Title: Putative Polycomb group protein ASXL1 (ASXH1), Homo sapiens

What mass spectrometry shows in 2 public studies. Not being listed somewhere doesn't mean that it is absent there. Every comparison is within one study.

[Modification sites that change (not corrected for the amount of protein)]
* S503 phosphorylation (A0A494C1R1): vvDD-IL2 vaccinia virus infection vs mock, in human PANC-1 pancreatic carcinoma cells: 1.4-fold lower (n=4)
* S503 phosphorylation (A0A494C1R1): 1 day vs 0 min of differentiation, in human pluripotent stem cells differentiating into cerebral organoids: 1.3-fold higher (n=4)
* S503 phosphorylation (A0A494C1R1): 4 days vs 0 min of differentiation, in human pluripotent stem cells differentiating into cerebral organoids: 2.3-fold higher (n=4)
* S503 phosphorylation (A0A494C1R1): 8 days vs 0 min of differentiation, in human pluripotent stem cells differentiating into cerebral organoids: 2-fold higher (n=4)